Title: Homo sapiens INHBA (Inhibin beta A chain)

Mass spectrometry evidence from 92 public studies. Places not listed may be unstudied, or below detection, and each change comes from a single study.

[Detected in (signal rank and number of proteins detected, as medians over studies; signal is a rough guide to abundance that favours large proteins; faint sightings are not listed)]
- NP/inner annulus fibrosus  #130 of 990 (1 study)
- nucleus pulposus  #120 of 830 (1 study)
- inner annulus fibrosus  #150 of 970 (1 study)
- amniotic fluid  #810 of 1800 (1 study)
- cartilage chondrocytes  #1200 of 3100 (1 study)
- outer annulus fibrosus  #870 of 1500 (1 study)
- aortic valve  #1800 of 3800 (1 study)
- carotid atherosclerotic plaque  #2000 of 4400 (1 study)
- placenta barrier model  #2700 of 7000 (1 study)
- 3D bone model  #1900 of 3300 (1 study)
- N/TERT-1 keratinocytes  #2800 of 6900 (1 study)
- neutrophils  #2100 of 3900 (2 studies, 1600 to 2700)
- bronchial epithelial cells (Homo sapiens with Severe acute respiratory syndrome coronavirus 2)  #2600 of 5400 (1 study)
- pancreatic tumor  #3700 of 8200 (2 studies, 3400 to 3900)
- cardiac fibroblasts  #2600 of 3900 (1 study)
- PC-3 cells  #3900 of 9000 (1 study)
- blood neutrophils  #2700 of 4300 (5 studies, 2100 to 2900)
- Hs 578T cells  #3100 of 5500 (1 study)
- articular chondrocytes  #3700 of 7200 (1 study)
- bronchial epithelial cells (Homo sapiens with Severe acute respiratory syndrome-related coronavirus)  #3300 of 5400 (1 study)
- thoracic aorta  #4100 of 6800 (1 study)
- iPSC-derived endothelial cells  #4000 of 6700 (1 study)
- bronchial epithelial cells  #3700 of 5500 (1 study)
- SH-SY5Y cells  #4800 of 8400 (1 study)
- kidney tubular epithelial cells  #5100 of 9200 (1 study)
- HFFF-TERT fibroblasts  #4800 of 7000 (1 study)
- metastatic pancreatic ductal adenocarcinoma tumor  #4800 of 7000 (1 study)
- lentoid bodies  #5600 of 8700 (1 study)

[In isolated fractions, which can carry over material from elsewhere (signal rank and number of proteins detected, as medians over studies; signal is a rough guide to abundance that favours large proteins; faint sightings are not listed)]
- fibroblasts, culture medium  #16 of 400 (1 study)
- keratinocytes, culture medium  #35 of 1400 (2 studies, 18 to 52)
- HS-5 cells, culture medium  #71 of 1900 (1 study)
- HBEC34-KT cells, culture medium  #67 of 1400 (1 study)
- stem cells from human exfoliated deciduous teeth, culture medium  #94 of 2100 (1 study)
- bone marrow mesenchymal stem cells, culture medium  #60 of 760 (2 studies, 47 to 74)
- PC-9 cells, culture medium  #26 of 110 (1 study)
- RPE-1 cells, culture medium  #56 of 410 (1 study)
- adipose-derived stem cells, culture medium  #79 of 700 (1 study)
- hTERT-RPE1 cells, culture medium  #72 of 540 (1 study)
- ASC52telo cells, extracellular vesicles  #200 of 3700 (1 study)
- mesenchymal stem cells, culture medium  #100 of 950 (1 study)
- IMR-90 cells, culture medium  #57 of 270 (1 study)
- HBEC3-KT cells, culture medium  #78 of 460 (1 study)
- HUVEC, culture medium  #280 of 3100 (1 study)
- SW1573 cells, culture medium  #160 of 970 (1 study)
- articular cartilage explants, culture medium  #110 of 460 (1 study)
- dental pulp stem cells, culture medium  #260 of 2300 (1 study)
- bone marrow mesenchymal stromal cells, culture medium  #240 of 1900 (1 study)
- adipose-derived mesenchymal stromal cells, culture medium  #170 of 880 (3 studies, 39 to 290)
- mesenchymal stromal cells, extracellular vesicles  #280 of 2200 (1 study)
- blood vessel organoids, secretome  #140 of 510 (1 study)
- WI-26 fibroblasts, culture medium  #280 of 2000 (1 study)
- HCC4018 cells, culture medium  #250 of 1500 (1 study)
- iPSC-derived cardiomyocytes, culture medium  #280 of 1500 (1 study)
- cancer-associated fibroblasts, culture medium  #500 of 4100 (1 study)
- amniotic mesenchymal stem cells, culture medium  #250 of 970 (1 study)
- N/TERT keratinocytes, culture medium  #220 of 740 (1 study)
- HNSCC cell lines, culture medium  #450 of 3000 (1 study)
- LN-308 cells, culture medium  #270 of 1100 (1 study)
- cancer-associated myofibroblasts, culture medium  #270 of 1000 (1 study)
- breast fibroblasts, extracellular vesicles  #420 of 1900 (1 study)
- 3D bone model, culture medium  #480 of 2300 (1 study)
- adipocytes, culture medium  #430 of 1600 (1 study)
- pancreatic stellate cells, culture medium  #570 of 2100 (1 study)
- nasal epithelial cells, mucus  #810 of 4000 (1 study)
- LoVo cells, culture medium  #600 of 2100 (1 study)
- MDA-MB-231 cells, culture medium  #840 of 3000 (1 study)
- colorectal cancer cell lines, culture medium  #1100 of 4100 (1 study)
- pancreatic cancer cell lines, culture medium  #1200 of 4100 (1 study)

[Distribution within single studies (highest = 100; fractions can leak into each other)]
- thyroid cancer cells 100, upper aerodigestive tract cancer cell lines 62, urinary tract cancer cells 28, bone cancer cell lines 11, down to prostate cancer cell lines 9
- SUM149PT cells 100, BT-20 cells 45, MDA-MB-157 cells 13, HCC1143 cells 13, down to T47D cells 8
- cancer-associated fibroblasts culture medium 100, colorectal cancer cell lines culture medium 44, lung cancer cell lines culture medium 38, pancreatic cancer cell lines culture medium 35

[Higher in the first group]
- riboflavin-deficient vs 1 µM riboflavin medium, 96 h, in human A375 melanoma cells: 1.6x (n=5)
- osteogenic induction for 14 days vs growth medium (day 0), mock control cells, in human ASC/TERT1 adipose-derived mesenchymal stem cells carrying an empty vector: 3.6x (n=3)
- SARS-CoV-2 infection vs mock, both vehicle-treated, in primary normal human bronchial epithelial cells (NHBE) grown in culture: 2.5x (n=6)
- L37AY40A mutant anastellin (30 µM, 24 h) vs untreated, in conditioned basal media from primary human coronary artery smooth muscle cells: 2.1x (n=3)
- omipalisib vs DMSO, in CT5-3hTERT cancer-associated fibroblast spheroids: 2.9x (n=3)
- Torin vs DMSO, in cultured human cells (FamB set): 1.4x (n=4)
- IL-1β vs vehicle control, in culture medium of human HaCaT keratinocytes: 4.3x (n=5)
- EGFR L858R vs GFP, both with wild-type p53, in serum-free conditioned medium of human HBEC3-KT bronchial epithelial cells: 1.9x (n=3)
- simvastatin (25 µM, 48 h) vs vehicle control, in human HepG2 cells: quantified only in simvastatin (n=3, technical repeats)
- MG132 (from 2 h after infection) vs no MG132, in vaccinia virus infection at 12 h, in human HFFF-TERT fibroblasts: 2.5x (n=3)
- Torin2 (24 h) vs DMSO, in human HMC3 microglial cells: 2.8x (n=3)
- elesclomol with CuCl2 vs vehicle (DMSO), in human HT-1080 fibrosarcoma cells: 3.9x (n=3)
- RSL3 vs vehicle (DMSO), in human HT-1080 fibrosarcoma cells: 2.4x (n=3)
- 8 uM Bortezomib (4 h) vs untreated, senescent cells, in human IMR90 lung fibroblasts: 1.7x (n=4)
- pro-fibrotic conditions (no bFGF, higher seeding density) vs control (bFGF), in decellularized extracellular matrix deposited by iPSC-derived cardiac fibroblasts: 3.9x (n=3)
- iPSC-derived endothelial cells (day 21) vs undifferentiated iPSCs, in human iPSC-derived endothelial cells vs human induced pluripotent stem cells: quantified only in iEC (n=3)
- pitavastatin (24 h) vs DMSO, in BRAF-inhibitor resistant cells, in human K029A melanoma cells: 7.5x (n=3)
- chronic BRAF-inhibitor resistant vs parental, both DMSO-treated, in human K029A melanoma cells: 3.9x (n=3)
- pitavastatin (24 h) vs DMSO, in LacZ-expressing cells, in chronically BRAF-inhibitor adapted human K029A melanoma cells: 2.7x (n=3)
- TGF-β1 (24 h) vs untreated, in culture medium of human kidney PDGFRβ+ mesenchymal cells: 1.7x (n=3)
- TGF-β1 (48 h) vs untreated, in culture medium of human kidney PDGFRβ+ mesenchymal cells: 1.8x (n=3)
- TGF-β1 (72 h) vs untreated, in culture medium of human kidney PDGFRβ+ mesenchymal cells: 2x (n=3)
- TGF-β1 (96 h) vs untreated, in culture medium of human kidney PDGFRβ+ mesenchymal cells: 2.3x (n=3)
- TGF-β for 48 h (samples labelled tgfb_1ug) vs untreated, in primary human kidney proximal tubular epithelial cells (hTECs) expanded in culture: 1.4x (n=3)
- TGF-β for 48 h (samples labelled tgfb_2ug) vs untreated, in primary human kidney proximal tubular epithelial cells (hTECs) expanded in culture: 1.4x (n=3)
- TGF-β1 vs untreated, in conditioned medium of human LX-2 hepatic stellate cell line: 4.5x (n=4)
- palbociclib (7 days) vs DMSO, in serum-free culture medium of human MDA-MB-231 breast cancer cells: 1.9x (n=3)
- TGFb1 (20 ng/ml, 5 h) vs untreated, both with control siRNA, in conditioned medium of immortalized Duchenne muscular dystrophy human myotubes: 9.9x (n=3)
- TGFb1 (20 ng/ml, 5 h) vs untreated, both with SETDB1 knockdown, in conditioned medium of immortalized Duchenne muscular dystrophy human myotubes: 6.5x (n=3)
- PDGFB vs DMSO, in conditioned medium of human pancreatic stellate cells: 1.7x (n=3)
- IL-1β priming vs unprimed, in conditioned medium of placenta-derived mesenchymal stromal cells from human donors: 4.1x (n=3)
- palbociclib alone (enlarged) vs palbociclib plus Torin1 for 6 days, in human RPE1 cells arrested in G1 with palbociclib: 1.5x (n=3)
- tRNALeu(TAA) transfection vs no tRNA, both with 100 nM camptothecin, in human TOV-112D ovarian cancer cells treated with transfection reagent: 1.6x (n=3)
- CPSF6 knockdown vs non-silencing control, both at 37 °C, in human U-2 OS osteosarcoma cells: quantified only in CPSF6 KD 37 °C (n=4)
- CPSF6 knockdown vs non-silencing control, both at 32 °C, in human U-2 OS osteosarcoma cells: quantified only in CPSF6 KD 32 °C (n=4)
- CPSF6 knockdown vs non-silencing control, both at 39 °C, in human U-2 OS osteosarcoma cells: quantified only in CPSF6 KD 39 °C (n=4)
- GRASP55 knockout vs wild type, in secreted proteins in culture medium of human WI-26 fibroblasts: 1.8x (n=4)

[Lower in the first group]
- ITM2B knockdown vs control, in migrasomes purified from human 786-O renal carcinoma cells: 1.5x (n=3)
- HSL siRNA knockdown vs control GFP siRNA, in conditioned medium of human adipocytes differentiated in culture from adipose-derived stem cells: 3.2x (n=8)
- chronic granulomatous disease vs healthy, in purified blood neutrophil granulocytes from humans: 1.5x (n=5)
- Torin plus CK2 inhibitor vs Torin alone, in cultured human cells (FamC set): 1.7x (n=4)
- STM METTL3 inhibitor vs DMSO, in secreted proteins in conditioned medium of cultured human cells: 1.5x (n=4)
- Inflachromene (5 days) vs untreated, in proliferative early-passage human IMR90 lung fibroblasts: 2.3x (n=3)
- DMAG-17 (3 days) vs untreated, in proliferative early-passage human IMR90 lung fibroblasts: 2.5x (n=3)
- serum starvation (0.01% FBS, 1 day) vs complete medium, in proliferative early-passage human IMR90 lung fibroblasts: 3x (n=3)
- pitavastatin plus GGPP vs pitavastatin alone, in BRAF-inhibitor resistant cells, in human K029A melanoma cells: 9.9x (n=3)
- SHP099 vs DMSO, in conditioned medium of human pancreatic stellate cells: 2.4x (n=3)
- crenolanib vs PDGFB, in conditioned medium of human pancreatic stellate cells: 1.9x (n=3)
- differentiation for 10 days vs undifferentiated, wild type, in human SH-SY5Y neuroblastoma cells: 1.7x (n=3)
- GPX1 shRNA knockdown vs non-targeting control shRNA, in human T-5H-FC#1 myxoid liposarcoma model cells transduced with lentiviral shRNA, grown as adherent monolayer cultures: 2.2x (n=3)

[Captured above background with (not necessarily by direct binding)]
- AHA-labeled newly synthesized protein enrichment vs methionine-only negative control, both untreated, in newly synthesized proteins enriched by click chemistry from culture medium of human A375 melanoma cells: quantified only in AHA control (n=4)
- nanoparticle set A enrichment vs no nanoparticles, in human cerebrospinal fluid peptides in the flow-through of mixed-mode anion exchange glycopeptide enrichment: 8.4x (n=2)

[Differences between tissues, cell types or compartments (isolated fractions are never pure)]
- P1 subpopulation vs unfractionated bulk sEVs, in Homo sapiens cardiac progenitor cells extracellular vesicles: 2.1x lower (n=4)
- P1 vs P2 subpopulation, in small extracellular vesicles from human cardiac progenitor cell cultures, SEC-separated: 1.5x lower (n=4)